## Pseudomonas aeruginosa dgcP Diguanylate cyclase DgcP

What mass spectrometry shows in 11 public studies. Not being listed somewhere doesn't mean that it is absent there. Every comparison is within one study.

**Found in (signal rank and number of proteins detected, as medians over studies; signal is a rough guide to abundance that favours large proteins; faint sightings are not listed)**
cultured cells (Pseudomonas aeruginosa with Pseudomonas phage phiKZ) — no. 1600 of 3300 (1 study)
cultured cells (Pseudomonas aeruginosa with Pseudomonas phage WCHPA-P1) — no. 1700 of 3400 (1 study)
cultured cells — no. 1700 of 3100 (10 studies, middle half 1300 to 2000)

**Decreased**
nutrient-replete growth vs 48 h nitrogen starvation — Pseudomonas aeruginosa UCBPP-PA14 cells in MOPS minimal medium — 2.3x (n=4)